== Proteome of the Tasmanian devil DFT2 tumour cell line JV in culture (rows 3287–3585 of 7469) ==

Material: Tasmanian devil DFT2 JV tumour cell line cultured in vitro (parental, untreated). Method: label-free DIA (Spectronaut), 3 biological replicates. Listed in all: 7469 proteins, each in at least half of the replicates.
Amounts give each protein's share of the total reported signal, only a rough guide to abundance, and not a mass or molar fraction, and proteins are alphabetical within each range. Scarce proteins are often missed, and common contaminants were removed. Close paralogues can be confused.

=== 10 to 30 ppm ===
A0A7N4NLD8 (Mitochondrial ribosomal protein L21); A0A7N4P2E5 (SMB domain-containing protein); A0A7N4P4P1 (RRM domain-containing protein); A0A7N4P992 (Calponin-homology (CH) domain-containing protein); A0A7N4PB03 (Coiled-coil serine rich protein 2); ABCB8 (ATP binding cassette subfamily B member 8); ABHD11 (AB hydrolase-1 domain-containing protein); ACYP2 (Acylphosphatase); AGO1 (Argonaute RISC component 1); AHCTF1 (AT-hook containing transcription factor 1); AKT1S1 (AKT1 substrate 1); ALG3 (Dol-P-Man:Man(5)GlcNAc(2)-PP-Dol alpha-1,3-mannosyltransferase); ANAPC7 (Anaphase promoting complex subunit 7); ANKMY2 (Ankyrin repeat and MYND domain containing 2); ANKRD13A (Ankyrin repeat domain 13A); ARFGEF1 (ADP ribosylation factor guanine nucleotide exchange factor 1); ASAP2 (ArfGAP with SH3 domain, ankyrin repeat and PH domain 2); ASCC2 (Activating signal cointegrator 1 complex subunit 2); ASCC3 (Activating signal cointegrator 1 complex subunit 3); ATAD2B (ATPase family AAA domain containing 2B); ATG5 (Autophagy protein 5); ATL1 (GB1/RHD3-type G domain-containing protein); ATP11A (ATPase phospholipid transporting 11A); ATP2B2 (Calcium-transporting ATPase).
ATPAF1 (ATP synthase mitochondrial F1 complex assembly factor 1); ATPAF2 (ATP synthase mitochondrial F1 complex assembly factor 2); B4GALNT1 (Beta-1,4 N-acetylgalactosaminyltransferase); BAD (BCL2 associated agonist of cell death); BAG1 (Ubiquitin-like domain-containing protein); BAK1 (BCL2 antagonist/killer 1); BCCIP (BRCA2 and CDKN1A-interacting protein); BNIP1 (BCL2 interacting protein 1); BORCS6 (BLOC-1 related complex subunit 6); BROX (BRO1 domain-containing protein BROX); BTAF1 (B-TFIID TATA-box binding protein associated factor 1); C19orf54 (Actin maturation protease); C1H22orf39 (Synaptic plasticity regulator PANTS); C1orf198 (Chromosome 1 open reading frame 198); C1S (Complement C1s); C2H9orf78 (Torsin family 1 member A); C3H1orf50 (DUF2452 domain-containing protein); CAMK1 (Calcium/calmodulin dependent protein kinase I); CASP9 (Caspase 9); CBX4 (Chromobox 4); CC2D1B (Coiled-coil and C2 domain containing 1B); CCDC51 (Coiled-coil domain containing 51); CCNH (Cyclin-H); CCNK (Cyclin K).
CDC42EP5 (CDC42 effector protein 5); CDK17 (Cyclin dependent kinase 17); CEMIP2 (Cell migration inducing hyaluronidase 2); CEP170 (Centrosomal protein 170); CHAF1B (Chromatin assembly factor 1 subunit B); CHKA (Choline kinase alpha); CHL1 (Cell adhesion molecule L1 like); CHMP2B (Charged multivesicular body protein 2B); CHMP6 (Charged multivesicular body protein 6); CHMP7 (Charged multivesicular body protein 7); CIAO3 (Cytosolic iron-sulfur assembly component 3); CISD1 (CDGSH iron sulfur domain 1); CNRIP1 (CB1 cannabinoid receptor-interacting protein 1); COG1 (Conserved oligomeric Golgi complex subunit 1); COG5 (Conserved oligomeric Golgi complex subunit 5); COG6 (Conserved oligomeric Golgi complex subunit 6); COMMD7 (COMM domain containing 7); CP (Ceruloplasmin); CRACD (Capping protein inhibiting regulator of actin dynamics); CSAD (Cysteine sulfinic acid decarboxylase); CTCF (CCCTC-binding factor); CTSH (Cathepsin H); DCAF13 (DDB1- and CUL4-associated factor 13); DCAF7 (DDB1 and CUL4 associated factor 7).
DDX41 (RNA helicase); DDX51 (ATP-dependent RNA helicase); DENND5A (DENN domain containing 5A); DENR (Density-regulated protein); DHX57 (DExH-box helicase 57); DIS3L2 (DIS3-like exonuclease 2); DNAAF10 (Dynein axonemal assembly factor 10); DOCK1 (Dedicator of cytokinesis 1); DPM3 (Dolichol-phosphate mannosyltransferase subunit 3); ECHDC1 (Ethylmalonyl-CoA decarboxylase 1); EDEM2 (alpha-1,2-Mannosidase); EEF1AKMT1 (EEF1A lysine methyltransferase 1); EFS (Embryonal Fyn-associated substrate); ELAC2 (Zinc phosphodiesterase ELAC protein 2); ELP6 (Elongator complex protein 6); ERCC3 (General transcription and DNA repair factor IIH helicase subunit XPB); EXOC3 (Exocyst complex component 3); EXOC5 (Exocyst complex component 5); FAM114A2 (Family with sequence similarity 114 member A2); FARS2 (phenylalanine--tRNA ligase); FBXL20 (F-box and leucine rich repeat protein 20); FHL1 (Four and a half LIM domains 1); FIBP (FGF1 intracellular binding protein); FMC1 (Protein FMC1 homolog).
FMR1 (Fragile X messenger ribonucleoprotein 1); FNBP1L (Formin-binding protein 1-like); FOCAD (Focadhesin); FSTL1 (Follistatin like 1); FUT11 (Alpha-(1,3)-fucosyltransferase); G3X2K5 (RNA polymerase II-associated factor 1 homolog); GATD1 (Glutamine amidotransferase like class 1 domain containing 1); GFRA2 (GDNF family receptor alpha-2); GLRX (Glutaredoxin-1); GMPPA (GDP-mannose pyrophosphorylase A); GOLGA4 (Golgin A4); GOPC (Golgi associated PDZ and coiled-coil motif containing); GPT2 (alanine transaminase); HEATR3 (HEAT repeat containing 3); HGH1 (Protein HGH1 homolog); HIBADH (3-hydroxyisobutyrate dehydrogenase); HLCS (BPL/LPL catalytic domain-containing protein); HMGCL (Hydroxymethylglutaryl-CoA lyase, mitochondrial); HPCAL1 (Hippocalcin like 1); HSCB (HscB mitochondrial iron-sulfur cluster cochaperone); HYI (Putative hydroxypyruvate isomerase); ILKAP (PPM-type phosphatase domain-containing protein); INCENP (Inner centromere protein); INTS1 (Integrator complex subunit 1).
INTS13 (Integrator complex subunit 13); ITGA3 (Integrin subunit alpha 3); ITPRID2 (ITPR interacting domain containing 2); KANK3 (Uncharacterized protein); KATNB1 (Katanin p80 WD40 repeat-containing subunit B1); KDELR2 (ER lumen protein-retaining receptor); KIF20A (Kinesin-like protein); KIF23 (Kinesin-like protein); KIF3A (Kinesin-like protein); KIF4A (Kinesin family member 4A); LARP1B (La ribonucleoprotein 1B); LDLRAP1 (Low density lipoprotein receptor adaptor protein 1); LGI4 (Leucine rich repeat LGI family member 4); LMF1 (Lipase maturation factor); LOC100915598 (G-protein coupled receptors family 3 profile domain-containing protein); LOC100921663 (selenide, water dikinase); LOC100922058 (Solute carrier family 25 member 10); LOC100931196 (AB hydrolase-1 domain-containing protein); LOC100932477 (LRAT domain-containing protein); LOC100932781 (Hypoxanthine phosphoribosyltransferase); LOC100933809 (Tudor domain-containing protein); LOC100934912 (RRM domain-containing protein); LOC111719883 (NADP-dependent oxidoreductase domain-containing protein); LOC116419051 (Heat shock protein family A (Hsp70) member 2).
LRRC57 (Leucine rich repeat containing 57); MAP3K4 (Protein kinase domain-containing protein); MAPK10 (Stress-activated protein kinase JNK); MAPRE3 (Microtubule associated protein RP/EB family member 3); MBD3 (MBD domain-containing protein); MED10 (Mediator of RNA polymerase II transcription subunit 10); MED14 (Mediator of RNA polymerase II transcription subunit 14); METTL7A (Methyltransferase like 7A); MFF (Mitochondrial fission factor); MGA (MAX dimerization protein MGA); MIER1 (MIER1 transcriptional regulator); MRI1 (Methylthioribose-1-phosphate isomerase); MRPL1 (Mitochondrial ribosomal protein L1); MRPL18 (Mitochondrial ribosomal protein L18); MRPL38 (Mitochondrial ribosomal protein L38); MRPL40 (Large ribosomal subunit protein mL40); MRPL46 (Large ribosomal subunit protein mL46); MRPL54 (Large ribosomal subunit protein mL54); MRPS15 (Small ribosomal subunit protein uS15m); MSTO1 (DML1/Misato tubulin domain-containing protein); MTSS2 (MTSS I-BAR domain containing 2); MXRA8 (Matrix remodeling-associated protein 8); MYO1E (Myosin IE); NAB2 (NGFI-A binding protein 2).
NCK1 (Cytoplasmic protein); NCOR2 (Nuclear receptor corepressor 2); NECTIN1 (Nectin cell adhesion molecule 1); NELFE (Negative elongation factor E); NF2 (NF2, moesin-ezrin-radixin like (MERLIN) tumor suppressor); NOB1 (RNA-binding protein NOB1); NOC3L (Nucleolar complex protein 3 homolog); NUDT22 (Nudix hydrolase 22); NUDT4 (diphosphoinositol-polyphosphate diphosphatase); NUSAP1 (Nucleolar and spindle associated protein 1); ODR4 (Protein odr-4 homolog); PAM16 (Presequence translocase associated motor 16); PANK1 (Pantothenate kinase 1); PATL1 (PAT1 homolog 1, processing body mRNA decay factor); PCM1 (Pericentriolar material 1); PDK2 (Protein-serine/threonine kinase); PDXP (Pyridoxal phosphatase); PFKM (ATP-dependent 6-phosphofructokinase); PGM2L1 (Phosphoglucomutase 2 like 1); PIMREG (PICALM interacting mitotic regulator); PKN2 (protein kinase C); PKN3 (protein kinase C); PLCL1 (Phosphoinositide phospholipase C); PLOD2 (procollagen-lysine 5-dioxygenase).
PLP1 (Proteolipid protein 1); PLPP2 (Phosphatidic acid phosphatase type 2/haloperoxidase domain-containing protein); PLXNB3 (Plexin B3); POLDIP3 (DNA polymerase delta interacting protein 3); PPP1R2 (Protein phosphatase inhibitor 2); PRIM1 (DNA primase); PRORP (ribonuclease P); PRPF40B (Pre-mRNA processing factor 40 homolog B); PRUNE1 (DHHA2 domain-containing protein); PSME4 (Proteasome activator subunit 4); PTDSS1 (Phosphatidylserine synthase); PTGR3 (Prostaglandin reductase 3); PTPRD (protein-tyrosine-phosphatase); PUS1 (Pseudouridine synthase 1); PYCR2 (Pyrroline-5-carboxylate reductase); QTRT2 (Queuine tRNA-ribosyltransferase accessory subunit 2); RAB12 (RAB12, member RAS oncogene family); RAB27A (small monomeric GTPase); RABGEF1 (RAB guanine nucleotide exchange factor 1); RBM27 (RNA binding motif protein 27); RBM7 (RNA binding motif protein 7); RCBTB1 (RCC1 and BTB domain containing protein 1); RILPL1 (Rab interacting lysosomal protein like 1); RNASEH2C (Ribonuclease H2 subunit C).
ROR2 (Receptor tyrosine kinase like orphan receptor 2); RTKN (Rhotekin); SAP30BP (SAP30 binding protein); SBNO1 (Strawberry notch homolog 1); SCAMP1 (Secretory carrier-associated membrane protein); SCRN2 (Secernin 2); SDR39U1 (Short chain dehydrogenase/reductase family 39U member 1); SERPINF1 (Serpin family F member 1); SGSH (N-sulfoglucosamine sulfohydrolase); SHOC2 (SHOC2 leucine rich repeat scaffold protein); SIN3A (SIN3 transcription regulator family member A); SKIC3 (Tetratricopeptide repeat domain 37); SLC33A1 (Solute carrier family 33 member 1); SLC39A10 (Solute carrier family 39 member 10); SMARCA1 (SWI/SNF related, matrix associated, actin dependent regulator of chromatin, subfamily a, member 1); SMS (Spermine synthase); SNX24 (Sorting nexin 24); SPOUT1 (SPOUT domain containing methyltransferase 1); SRCAP (Snf2 related CREBBP activator protein); SRR (L-serine ammonia-lyase); SRXN1 (sulfiredoxin); STIM1 (Stromal interaction molecule 1); STK39 (non-specific serine/threonine protein kinase); STS (Steroid sulfatase).
STX16 (Syntaxin 16); STXBP2 (Syntaxin binding protein 2); SUMF2 (Sulfatase-modifying factor enzyme domain-containing protein); SYNPO (Synaptopodin); TACC2 (Transforming acidic coiled-coil-containing protein C-terminal domain-containing protein); TANGO6 (Transport and golgi organization 6 homolog); TARBP2 (RISC-loading complex subunit TARBP2); TBC1D23 (TBC1 domain family member 23); TBK1 (TANK binding kinase 1); TBL2 (Transducin beta like 2); TBP (TATA-box binding protein); TEFM (Transcription elongation factor, mitochondrial); TERF2 (Telomeric repeat binding factor 2); TFIP11 (Tuftelin-interacting protein 11); TIMELESS (Timeless circadian regulator); TIMM8A (Mitochondrial import inner membrane translocase subunit); TM7SF2 (Transmembrane 7 superfamily member 2); TM7SF3 (Transmembrane 7 superfamily member 3); TMCO1 (Calcium load-activated calcium channel); TMEM11 (Transmembrane protein 11); TMEM147 (BOS complex subunit TMEM147); TMLHE (Trimethyllysine dioxygenase, mitochondrial); TMTC3 (dolichyl-phosphate-mannose--protein mannosyltransferase); TOMM7 (Mitochondrial import receptor subunit TOM7 homolog).
TOR1AIP2 (Torsin 1A interacting protein 2); TRAPPC2L (Trafficking protein particle complex subunit 2-like protein); TRAPPC5 (Trafficking protein particle complex subunit 5); TRAPPC8 (Trafficking protein particle complex subunit 8); TRIO (Uncharacterized protein); TRIP13 (Pachytene checkpoint protein 2 homolog); TRIP4 (Thyroid hormone receptor interactor 4); TRMT11 (tRNA (guanine(10)-N2)-methyltransferase homolog); TRMT1L (TRMT1-like protein); TRPV4 (Transient receptor potential cation channel subfamily V member 4); TSSC4 (U5 small nuclear ribonucleoprotein TSSC4); TUBGCP2 (Gamma-tubulin complex component); TYMP (Thymidine phosphorylase); UBE2F (UBC core domain-containing protein); UNC119B (Unc-119 lipid binding chaperone B); USP11 (Ubiquitin carboxyl-terminal hydrolase); USP28 (Ubiquitin specific peptidase 28); UTP14A (UTP14C small subunit processome component); UTP20 (UTP20 small subunit processome component); VEZF1 (Vascular endothelial zinc finger 1); VPS13A (Vacuolar protein sorting 13 homolog A); VPS37C (VPS37C subunit of ESCRT-I); VPS53 (Vacuolar protein sorting-associated protein 53 homolog); WASHC3 (WASH complex subunit 3).
WDR11 (WD repeat domain 11); WDR37 (WD repeat domain 37); WDR7 (WD repeat domain 7); WNK1 (non-specific serine/threonine protein kinase); WTAP (Pre-mRNA-splicing regulator WTAP); XAB2 (XPA binding protein 2); YES1 (Tyrosine-protein kinase); ZC3H13 (Zinc finger CCCH-type containing 13); ZC3H14 (Zinc finger CCCH domain-containing protein 14); ZC3H7A (C3H1-type domain-containing protein); ZCCHC24 (CCHC-type domain-containing protein).